Title: GNAZ, Guanine nucleotide-binding protein G(z) subunit alpha in Macaca mulatta

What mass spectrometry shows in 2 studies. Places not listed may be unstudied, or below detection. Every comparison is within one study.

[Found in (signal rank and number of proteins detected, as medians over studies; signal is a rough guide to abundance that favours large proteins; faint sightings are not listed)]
  superior temporal gyrus — no. 770 of 6000 (1 study)
  frontal pole — no. 810 of 6000 (1 study)
  supramarginal gyrus — no. 830 of 6200 (1 study)
  hippocampus — no. 840 of 5800 (1 study)
  hypothalamus — no. 1000 of 6100 (1 study)
  entorhinal cortex — no. 560 of 1300 (1 study)
  primary visual cortex — no. 600 of 1200 (1 study)
  dorsolateral prefrontal cortex — no. 630 of 1100 (1 study)
  pituitary gland — no. 2700 of 7200 (1 study)
  lung — no. 3700 of 6200 (1 study)